**Tmem175 Endosomal/lysosomal proton channel TMEM175, Mus musculus**

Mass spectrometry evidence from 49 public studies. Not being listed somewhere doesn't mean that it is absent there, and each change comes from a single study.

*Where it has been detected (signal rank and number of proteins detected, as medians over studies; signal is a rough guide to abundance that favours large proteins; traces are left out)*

• liver-recruited macrophages | #1400 of 4600 (1 study)
• splenic red pulp macrophages | #2000 of 6400 (1 study)
• kidney | #2900 of 6300 (4 studies, 2700 to 3400)
• cultured microglia | #3200 of 7000 (1 study)
• peritoneal macrophages | #3200 of 6800 (1 study)
• microglia | #3300 of 6300 (7 studies, 800 to 4300)
• kidney tubules | #3300 of 6100 (2 studies, 2900 to 3700)
• gonadal adipose tissue | #3400 of 6400 (1 study)
• dorsal root ganglion | #4100 of 8800 (2 studies, 4000 to 4300)
• nucleus pulposus | #2900 of 4300 (1 study)
• immortalized bone marrow-derived macrophages | #3500 of 6300 (1 study)
• spinal cord macrophages | #4200 of 8400 (1 study)
• podocytes | #4000 of 7400 (1 study)
• lung | #4200 of 8000 (4 studies, 2400 to 6300)
• subcutaneous white adipose tissue | #3700 of 6100 (1 study)
• visceral adipose tissue | #4500 of 8700 (1 study)
• gonadal white adipocytes | #4200 of 7600 (1 study)
• RAW264.7 cells | #3900 of 6200 (1 study)
• subcutaneous adipose tissue | #4700 of 8700 (1 study)
• testis | #4600 of 8400 (3 studies, 3200 to 4900)
• spleen | #4100 of 6600 (1 study)
• cerebral cortex | #4500 of 7100 (2 studies, 4200 to 4700)
• hippocampus | #4500 of 6900 (2 studies, 4400 to 4500)
• brown adipose tissue | #4800 of 7900 (1 study)
• embryonic fibroblasts | #5100 of 8500 (2 studies, 4500 to 5600)
• spinal cord stem cell cultures | #4900 of 7700 (1 study)
• retina | #4800 of 7300 (1 study)
• hippocampal neurons | #5100 of 8000 (1 study)
• IMG microglial cells | #5200 of 8100 (1 study)
• primary neurons | #6000 of 9200 (1 study)

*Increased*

• lysolecithin lesion at 7 dpi vs no injection [corpus callosum of mice]: 1.8× (n=4)
• Usp30 knockout vs wild type, both restimulated with anti-CD3 for 4.5 h plus cycloheximide [in vitro activated cytotoxic T lymphocytes from mouse, maintained in IL-2]: 1.9× (n=4)
• CYLD-deficient vs wild-type, day 3 of reprogramming [mouse embryonic fibroblasts and early iPSC colonies during reprogramming with Yamanaka factors]: 3.8× (n=3)
• hypoxia vs normoxia, wild type [murine T cells]: 2.1× (n=4)

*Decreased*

• LPS and IL-4 (24 h) vs naive [CD19+ B cells sorted from lymph nodes of adult C57BL/6 mice]: 1.8× (n=3)
• anti-CD40 + IL-4 (40 h) vs naive [B cells purified from lymph nodes of adult C57BL/6 mice]: 2.3× (n=3)
• anti-IgM (40 h) vs naive [B cells purified from lymph nodes of adult C57BL/6 mice]: 3.5× (n=3)
• anti-IgM + anti-CD40 (40 h) vs naive [B cells purified from lymph nodes of adult C57BL/6 mice]: 3.5× (n=3)
• anti-IgM + anti-CD40 + IL-4 (40 h) vs naive [B cells purified from lymph nodes of adult C57BL/6 mice]: 2.8× (n=3)
• anti-IgM + IL-4 (40 h) vs naive [B cells purified from lymph nodes of adult C57BL/6 mice]: 2.7× (n=3)
• wild-type C. rodentium-attached cells (6 dpi) vs uninfected [EpCAM+ colonic epithelial cells sorted from distal colon of C57BL/6 mice]: 1.4× (n=3)
• CRM12 C. rodentium-attached cells (6 dpi) vs uninfected [EpCAM+ colonic epithelial cells sorted from distal colon of C57BL/6 mice]: 1.4× (n=3)
• DEN-induced tumor vs saline-treated liver [mitochondria isolated from liver of adult C3H/HeJ mice]: 1.9× (n=8)
• IgE and IL-33 vs untreated [cultured primary mouse mast cells]: 1.5× (n=4)
• IL-4 and IL-33 vs untreated [cultured primary mouse mast cells]: 1.7× (n=4)
• Mov10l1 conditional knockout vs littermate control [testes of adult mice]: 2.6× (n=5)

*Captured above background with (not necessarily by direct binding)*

• LysoTag lysosome IP vs mock IP, wild-type VPS35 [anti-HA pull-downs from immortalized mouse embryonic fibroblasts]: 47× (n=6)
• LysoTag lysosome IP vs mock IP, VPS35 D620N [anti-HA pull-downs from immortalized mouse embryonic fibroblasts]: 50× (n=6)
• LysoTag lysosome IP vs mock IP [anti-HA pull-downs from homozygous VPS35 D620N knock-in mouse embryonic fibroblasts]: 14× (n=6)
• TMEM192-3xHA Lyso-IP vs TMEM192-2xFlag control IP [lysosomal immunoprecipitates from doxycycline-inducible Cas9 mouse embryonic fibroblasts expressing TMEM192 tags]: 6.2× (n=4)
• PSD95 intrabody-TurboID vs control TurboID [biotinylated proteins captured from hippocampal CA1 pyramidal neurons of mice]: 2.3× (n=4)
• LysoTag (L+) lysosome IP vs control (L-) IP [lysosome immunoprecipitates from liver of adult mice]: 48× (n=3)
• TMEM192-3xHA anti-HA LysoIP vs untagged background, cells without human APOE [anti-HA lysosome immunoprecipitates from mouse Neuro-2a neuroblastoma cells]: 1400× (n=3)
• TMEM192-3xHA anti-HA LysoIP vs untagged background, cells expressing human APOE3 [anti-HA lysosome immunoprecipitates from mouse Neuro-2a neuroblastoma cells]: 420× (n=3)
• TMEM192-3xHA anti-HA LysoIP vs untagged background, cells expressing human APOE4 [anti-HA lysosome immunoprecipitates from mouse Neuro-2a neuroblastoma cells]: 8600× (n=3)

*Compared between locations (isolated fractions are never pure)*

• dorsal spinal cord vs dorsal root ganglia [Mus musculus]: 3.5× lower (n=6)

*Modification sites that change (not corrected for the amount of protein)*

• S13 phosphorylation (Q9CXY1): dexamethasone vs untreated, both insulin-stimulated [mouse 3T3-L1 adipocytes differentiated in culture]: 1.9× lower (n=4)
• S13 phosphorylation (Q9CXY1): dexamethasone vs untreated, both unstimulated [mouse 3T3-L1 adipocytes differentiated in culture]: 2.4× lower (n=4)